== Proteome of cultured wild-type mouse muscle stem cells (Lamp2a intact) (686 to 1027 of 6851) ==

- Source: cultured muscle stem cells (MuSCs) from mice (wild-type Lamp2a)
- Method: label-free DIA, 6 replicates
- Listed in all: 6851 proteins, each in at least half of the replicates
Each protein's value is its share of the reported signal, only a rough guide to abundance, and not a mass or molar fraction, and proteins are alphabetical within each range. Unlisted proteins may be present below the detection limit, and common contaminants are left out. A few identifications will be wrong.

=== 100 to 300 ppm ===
ATP-binding cassette sub-family F member 1 (Abcf1); ATP-binding cassette sub-family F member 2 (Abcf2); Complex I assembly factor ACAD9, mitochondrial (Acad9); Apoptotic chromatin condensation inducer in the nucleus (Acin1); Acyl-coenzyme A thioesterase 9, mitochondrial (Acot9); Actin-like protein 6A (Actl6a); Alpha-actinin-2 (Actn2); Adenylosuccinate synthetase isozyme 2 (Adss2); Aminoacyl tRNA synthase complex-interacting multifunctional protein 1 (Aimp1); A-kinase anchor protein 9 (Akap9); Delta-1-pyrroline-5-carboxylate synthase (Aldh18a1); AP-2 complex subunit alpha-2 (Ap2a2).
AP-2 complex subunit mu (Ap2m1); DNA repair nuclease/redox regulator APEX1 (Apex1); Apoptosis inhibitor 5 (Api5); C->U-editing enzyme APOBEC-2 (Apobec2); ADP-ribosylation factor 2 (Arf2); Rho GTPase-activating protein 35 (Arhgap35); ADP-ribosylation factor-like protein 3 (Arl3); Actin-related protein 2/3 complex subunit 1B (Arpc1b); Actin-related protein 2/3 complex subunit 5 (Arpc5); Activating signal cointegrator 1 complex subunit 2 (Ascc2); Aspartyl/asparaginyl beta-hydroxylase (Asph); Copper transport protein ATOX1 (Atox1).
Sodium/potassium-transporting ATPase subunit beta-3 (Atp1b3); ATP synthase F(0) complex subunit C2, mitochondrial (Atp5mc2); ATP synthase F(0) complex subunit f, mitochondrial (Atp5mf); Ataxin-10 (Atxn10); Brain acid soluble protein 1 (Basp1); Apoptosis regulator BAX (Bax); Bromodomain adjacent to zinc finger domain protein 2A (Baz2a); Bcl-2-associated transcription factor 1 (Bclaf1); Biglycan (Bgn); Bromodomain-containing protein 4 (Brd4); Transcription factor BTF3 homolog 4 (Btf3l4); Mitotic checkpoint protein BUB3 (Bub3).
eIF5-mimic protein 2 (Bzw1); Complement component 1 Q subcomponent-binding protein, mitochondrial (C1qbp); Complement C4-B (C4b); Voltage-dependent calcium channel subunit alpha-2/delta-1 (Cacna2d1); Calpain-1 catalytic subunit (Capn1); Cysteine--tRNA ligase, cytoplasmic (Cars1); Caspase-6 (Casp6); Calsequestrin-1 (Casq1); Calsequestrin-2 (Casq2); Hsp90 co-chaperone Cdc37 (Cdc37); Cell division control protein 42 homolog (Cdc42); Serine/threonine-protein kinase MRCK beta (Cdc42bpb).
Parafibromin (Cdc73); CUGBP Elav-like family member 1 (Celf1); Centrosomal protein of 131 kDa (Cep131); Centrosomal protein of 170 kDa (Cep170); Choline/ethanolaminephosphotransferase 1 (Cept1); Ceramide transfer protein (Cert1); Chromodomain-helicase-DNA-binding protein 5 (Chd5/Chd4); Cytoskeleton-associated protein 5 (Ckap5); Clathrin light chain A (Clta); CCR4-NOT transcription complex subunit 1 (Cnot1); CCR4-NOT transcription complex subunit 3 (Cnot3); Coatomer subunit beta' (Copb2).
Coronin-1B (Coro1b); Coronin-1C (Coro1c); Cytochrome c oxidase subunit 5A, mitochondrial (Cox5a); Crk-like protein (Crkl); Cold shock domain-containing protein E1 (Csde1); Casein kinase II subunit alpha (Csnk2a1); Cystatin-B (Cstb); Cleavage stimulation factor subunit 3 (Cstf3); Catenin alpha-1 (Ctnna1); Catenin delta-1 (Ctnnd1); DAZ-associated protein 1 (Dazap1); Serine/threonine-protein kinase DCLK1 (Dclk1).
Dynactin subunit 2 (Dctn2); Dynactin subunit 4 (Dctn4); Protein DDI1 homolog 2 (Ddi2); Probable ATP-dependent RNA helicase DDX17 (Ddx17); ATP-dependent RNA helicase DDX39A (Ddx39a); Probable ATP-dependent RNA helicase DDX46 (Ddx46); Protein DEK (Dek); D-glutamate cyclase, mitochondrial (Dglucy); H/ACA ribonucleoprotein complex subunit DKC1 (Dkc1); Dihydrolipoyl dehydrogenase, mitochondrial (Dld); Dihydrolipoyllysine-residue succinyltransferase component of 2-oxoglutarate dehydrogenase complex, mitochondrial (Dlst); DnaJ homolog subfamily A member 1 (Dnaja1).
Dynamin-1 (Dnm1/Dnm2); Dynamin-1-like protein (Dnm1l); Dipeptidyl peptidase 3 (Dpp3); Developmentally-regulated GTP-binding protein 1 (Drg1); Dystonin (Dst); Cytoplasmic dynein 1 intermediate chain 2 (Dync1i2); Cytoplasmic dynein 1 light intermediate chain 1 (Dync1li1); Enhancer of mRNA-decapping protein 4 (Edc4); 116 kDa U5 small nuclear ribonucleoprotein component (Eftud2); EH domain-containing protein 1 (Ehd1); Eukaryotic translation initiation factor 2A (Eif2a); Eukaryotic translation initiation factor 3 subunit E (Eif3e).
Eukaryotic translation initiation factor 3 subunit J-A (Eif3j1/Eif3j2); Eukaryotic translation initiation factor 3 subunit K (Eif3k); Eukaryotic translation initiation factor 3 subunit L (Eif3l); Eukaryotic translation initiation factor 4E (Eif4e); Eukaryotic translation initiation factor 5 (Eif5); Eukaryotic translation initiation factor 6 (Eif6); Elongin-C (Eloc); Epidermal growth factor receptor substrate 15 (Eps15); Electron transfer flavoprotein subunit beta (Etfb); Exocyst complex component 4 (Exoc4); Ezrin (Ezr); Fatty acid-binding protein, heart (Fabp3).
Fatty acid-binding protein 5 (Fabp5); Phenylalanine--tRNA ligase beta subunit (Farsb); rRNA 2'-O-methyltransferase fibrillarin (Fbl); Fumarate hydratase, mitochondrial (Fh); Four and a half LIM domains protein 1 (Fhl1); Filamin-B (Flnb); Fibronectin (Fn1); Glucose-6-phosphate 1-dehydrogenase X (G6pdx); Stalled ribosome sensor GCN1 (Gcn1); ATPase GET3 (Get3); Lactoylglutathione lyase (Glo1); Guanine nucleotide-binding protein G(i) subunit alpha-2 (Gnai2).
Guanine nucleotide-binding protein G(I)/G(S)/G(T) subunit beta-1 (Gnb1); Guanine nucleotide-binding protein G(I)/G(S)/G(T) subunit beta-2 (Gnb2); Glutathione peroxidase 1 (Gpx1); Eukaryotic peptide chain release factor GTP-binding subunit ERF3B (Gspt2/Gspt1); Trifunctional enzyme subunit alpha, mitochondrial (Hadha); Histidine--tRNA ligase, cytoplasmic (Hars1); Host cell factor 1 (Hcfc1); Histone deacetylase 1 (Hdac1); Histone deacetylase 2 (Hdac2); Hexokinase-1 (Hk1); Signal peptide peptidase (Hm13); High mobility group protein B3 (Hmgb3).
Non-histone chromosomal protein HMG-17 (Hmgn2); 3-hydroxyacyl-CoA dehydrogenase type-2 (Hsd17b10); Very-long-chain 3-oxoacyl-CoA reductase (Hsd17b12); Peroxisomal multifunctional enzyme type 2 (Hsd17b4); Heat shock 70 kDa protein 14 (Hspa14); Heat shock protein beta-8 (Hspb8); Intraflagellar transport protein 140 homolog (Ift140); Cation-independent mannose-6-phosphate receptor (Igf2r); Integrin-linked kinase-associated serine/threonine phosphatase 2C (Ilkap); Inosine-5'-monophosphate dehydrogenase 2 (Impdh2); Inverted formin-2 (Inf2); Phosphatidylinositol 3,4,5-trisphosphate 5-phosphatase 2 (Inppl1).
Importin-5 (Ipo5); Inositol-3-phosphate synthase 1 (Isyna1); Integrin alpha-6 (Itga6); Integrin beta-1 (Itgb1); Jupiter microtubule associated homolog 2 (Jpt2); Lysine--tRNA ligase (Kars1); Lysine-specific histone demethylase 1A (Kdm1a); KH domain-containing, RNA-binding, signal transduction-associated protein 1 (Khdrbs1); Kinesin-like protein KIF2A (Kif2a); Kinesin heavy chain isoform 5C (Kif5c/Kif5a/Kif5b); Plastin-2 (Lcp1/Pls3); L-lactate dehydrogenase B chain (Ldhb).
Legumain (Lgmn); LIM domain and actin-binding protein 1 (Lima1); Protein ERGIC-53 (Lman1); Lamin-B2 (Lmnb2); Lipoma-preferred partner homolog (Lpp); U6 snRNA-associated Sm-like protein LSm3 (Lsm3); U6 snRNA-associated Sm-like protein LSm8 (Lsm8); Putative RNA-binding protein Luc7-like 2 (Luc7l2); Microtubule-actin cross-linking factor 1, isoforms 1/2/3/4 (Macf1); Mitotic spindle assembly checkpoint protein MAD2A (Mad2l1); Amine oxidase [flavin-containing] A (Maoa); Microtubule-associated protein 1B (Map1b).
Microtubule-associated protein 1S (Map1s); Dual specificity mitogen-activated protein kinase kinase 1 (Map2k1); Mitogen-activated protein kinase 1 (Mapk1); Microtubule-associated protein RP/EB family member 2 (Mapre2); Methionine--tRNA ligase, cytoplasmic (Mars1); Muscleblind-like protein 2 (Mbnl2); DNA replication licensing factor MCM4 (Mcm4); Mini-chromosome maintenance complex-binding protein (Mcmbp); MOB kinase activator 1B (Mob1b/Mob1a); Large ribosomal subunit protein mL45 (Mrpl45); RNA-binding protein Musashi homolog 2 (Msi2); Metastasis-associated protein MTA2 (Mta2).
Mitochondrial carrier homolog 2 (Mtch2); Monofunctional C1-tetrahydrofolate synthase, mitochondrial (Mthfd1l); Myotrophin (Mtpn); Major vault protein (Mvp); Myeloid-associated differentiation marker (Myadm); Myosin-10 (Myh10); N-alpha-acetyltransferase 15, NatA auxiliary subunit (Naa15); Nucleosome assembly protein 1-like 4 (Nap1l4); NADH dehydrogenase [ubiquinone] 1 beta subcomplex subunit 11, mitochondrial (Ndufb11); NADH-ubiquinone oxidoreductase 75 kDa subunit, mitochondrial (Ndufs1); Ubiquitin-like protein NEDD8 (Nedd8); H/ACA ribonucleoprotein complex subunit 2 (Nhp2).
Glycylpeptide N-tetradecanoyltransferase 1 (Nmt1); Nucleolar protein 3 (Nol3); 28S rRNA (cytosine-C(5))-methyltransferase (Nop2); Nucleoplasmin-3 (Npm3); Neuroplastin (Nptn); Nuclear migration protein nudC (Nudc); ADP-sugar pyrophosphatase (Nudt5); Nuclear pore glycoprotein p62 (Nup62); Nuclear pore complex protein Nup93 (Nup93); Nuclear pore complex protein Nup98-Nup96 (Nup98); Obscurin-like protein 1 (Obsl1); Protein O-GlcNAcase (Oga).
Ubiquitin thioesterase OTUB1 (Otub1); Oxidation resistance protein 1 (Oxr1); Serine/threonine-protein kinase OSR1 (Oxsr1); Polyadenylate-binding protein 2 (Pabpn1); Polyadenylate-binding protein-interacting protein 1 (Paip1); Serine/threonine-protein kinase PAK 2 (Pak2); PALM2-AKAP2 fusion protein (Pakap); Bifunctional 3'-phosphoadenosine 5'-phosphosulfate synthase 1 (Papss1); Protein mono-ADP-ribosyltransferase PARP3 (Parp3); Sister chromatid cohesion protein PDS5 homolog A (Pds5a); Sister chromatid cohesion protein PDS5 homolog B (Pds5b); Paternally-expressed gene 3 protein (Peg3).
Phosphoglycerate mutase 2 (Pgam2); Peptidyl-prolyl cis-trans isomerase NIMA-interacting 1 (Pin1); Peptidyl-prolyl cis-trans isomerase NIMA-interacting 4 (Pin4); Cytosolic phospholipase A2 (Pla2g4a); Phospholipase A-2-activating protein (Plaa); 1-phosphatidylinositol 4,5-bisphosphate phosphodiesterase beta-3 (Plcb3); Serum paraoxonase/lactonase 3 (Pon3); Liprin-beta-1 (Ppfibp1); Protein phosphatase 1 regulatory subunit 12A (Ppp1r12a); Serine/threonine-protein phosphatase 2A catalytic subunit beta isoform (Ppp2cb/Ppp2ca); Thioredoxin-dependent peroxide reductase, mitochondrial (Prdx3); cAMP-dependent protein kinase type I-alpha regulatory subunit (Prkar1a).
U4/U6 small nuclear ribonucleoprotein Prp31 (Prpf31); Pre-mRNA-processing factor 6 (Prpf6); Phosphoribosyl pyrophosphate synthase-associated protein 2 (Prpsap2); Protein PRRC2C (Prrc2c); Protein prune homolog 2 (Prune2); PC4 and SFRS1-interacting protein (Psip1); Proteasome subunit alpha type-3 (Psma3); Proteasome subunit beta type-4 (Psmb4); Proteasome subunit beta type-5 (Psmb5); 26S proteasome non-ATPase regulatory subunit 1 (Psmd1); 26S proteasome non-ATPase regulatory subunit 12 (Psmd12); 26S proteasome non-ATPase regulatory subunit 14 (Psmd14).
26S proteasome non-ATPase regulatory subunit 4 (Psmd4); 26S proteasome non-ATPase regulatory subunit 5 (Psmd5); 26S proteasome non-ATPase regulatory subunit 8 (Psmd8); Inactive tyrosine-protein kinase 7 (Ptk7); Glutamine--tRNA ligase (Qars1); KH domain-containing RNA-binding protein QKI (Qki); Ras-related protein Rab-10 (Rab10); Ras-related protein Rab-7a (Rab7a); E3 SUMO-protein ligase RanBP2 (Ranbp2); Ran GTPase-activating protein 1 (Rangap1); Ras-related protein Rap-1A (Rap1a/Rap1b); RNA-binding protein 14 (Rbm14).
Putative RNA-binding protein 15B (Rbm15b); RNA-binding protein 25 (Rbm25); RNA-binding protein 8A (Rbm8a); Recombining binding protein suppressor of hairless (Rbpj); Replication protein A 70 kDa DNA-binding subunit (Rpa1); Replication protein A 32 kDa subunit (Rpa2); Ribosome-binding protein 1 (Rrbp1); Ribosomal L1 domain-containing protein 1 (Rsl1d1); RNA-splicing ligase RtcB homolog (Rtcb); SUMO-activating enzyme subunit 1 (Sae1); Histone deacetylase complex subunit SAP18 (Sap18); Serine--tRNA ligase, cytoplasmic (Sars1).
Succinate dehydrogenase [ubiquinone] flavoprotein subunit, mitochondrial (Sdha); Protein transport protein Sec23A (Sec23a); Protein transport protein Sec31A (Sec31a); Protein transport protein Sec61 subunit beta (Sec61b); O-phosphoseryl-tRNA(Sec) selenium transferase (Sepsecs); Septin-11 (Septin11); Actin-histidine N-methyltransferase (Setd3); Small glutamine-rich tetratricopeptide repeat-containing protein alpha (Sgta); Adapter Sh3bgrl (Sh3bgrl); Endophilin-B1 (Sh3glb1); SHC-transforming protein 1 (Shc1); Nucleotide exchange factor SIL1 (Sil1).
Mitochondrial adenyl nucleotide antiporter SLC25A24 (Slc25a24); Equilibrative nucleoside transporter 1 (Slc29a1); Choline transporter-like protein 2 (Slc44a2); Sodium- and chloride-dependent taurine transporter (Slc6a6); SWI/SNF-related matrix-associated actin-dependent regulator of chromatin subfamily A member 5 (Smarca5); U5 small nuclear ribonucleoprotein 40 kDa protein (Snrnp40); U2 small nuclear ribonucleoprotein A' (Snrpa1); Small nuclear ribonucleoprotein Sm D1 (Snrpd1); Small nuclear ribonucleoprotein G (Snrpg); NHP2-like protein 1 (Snu13); Sorting nexin-1 (Snx1); Sorting nexin-9 (Snx9).
Sterol O-acyltransferase 1 (Soat1); Serine/arginine-rich splicing factor 10 (Srsf10); Serine/arginine-rich splicing factor 5 (Srsf5); Serine/arginine-rich splicing factor 6 (Srsf6); Spermatid perinuclear RNA-binding protein (Strbp); Striatin-interacting protein 1 (Strip1); Activated RNA polymerase II transcriptional coactivator p15 (Sub1); Succinate--CoA ligase [ADP/GDP-forming] subunit alpha, mitochondrial (Suclg1); Transducin beta-like protein 2 (Tbl2); TRPM8 channel-associated factor 1 (Tcaf1); TRPM8 channel-associated factor 2 (Tcaf2); Transcription elongation factor A protein 1 (Tcea1).
Very-long-chain enoyl-CoA reductase (Tecr); Transferrin receptor protein 1 (Tfrc); Thimet oligopeptidase (Thop1); Thyroid hormone receptor-associated protein 3 (Thrap3); Transducin-like enhancer protein 3 (Tle3); Transmembrane 9 superfamily member 3 (Tm9sf3); Transmembrane emp24 domain-containing protein 10 (Tmed10); Lamina-associated polypeptide 2, isoforms alpha/zeta (Tmpo); Protein O-mannosyl-transferase TMTC3 (Tmtc3); Troponin I, slow skeletal muscle (Tnni1); Troponin T, slow skeletal muscle (Tnnt1); Transportin-1 (Tnpo1).
Mitochondrial import receptor subunit TOM34 (Tomm34); Mitochondrial import receptor subunit TOM70 (Tomm70); Tropomyosin alpha-3 chain (Tpm3); Tripeptidyl-peptidase 2 (Tpp2); Heat shock protein 75 kDa, mitochondrial (Trap1); E3 ubiquitin-protein ligase TRIP12 (Trip12); Thioredoxin domain-containing protein 5 (Txndc5); SUMO-activating enzyme subunit 2 (Uba2); SUMO-conjugating enzyme UBC9 (Ube2i); Ubiquitin domain-containing protein UBFD1 (Ubfd1); Ubiquilin-2 (Ubqln2); Ubiquitin carboxyl-terminal hydrolase isozyme L1 (Uchl1).
UTP--glucose-1-phosphate uridylyltransferase (Ugp2); Regulator of nonsense transcripts 1 (Upf1); Cytochrome b-c1 complex subunit 2, mitochondrial (Uqcrc2); General vesicular transport factor p115 (Uso1); Ubiquitin carboxyl-terminal hydrolase 39 (Usp39); Vasodilator-stimulated phosphoprotein (Vasp); Vinculin (Vcl); Non-selective voltage-gated ion channel VDAC2 (Vdac2); Intermembrane lipid transfer protein VPS13A (Vps13a); Vacuolar protein sorting-associated protein 26A (Vps26a); Tryptophan--tRNA ligase, cytoplasmic (Wars1); Serine/threonine-protein kinase WNK1 (Wnk1).
Xaa-Pro aminopeptidase 1 (Xpnpep1); Exportin-1 (Xpo1); Transcriptional coactivator YAP1 (Yap1); Y-box-binding protein 3 (Ybx3); Zinc finger CCCH domain-containing protein 15 (Zc3h15); BUB3-interacting and GLEBS motif-containing protein ZNF207 (Znf207).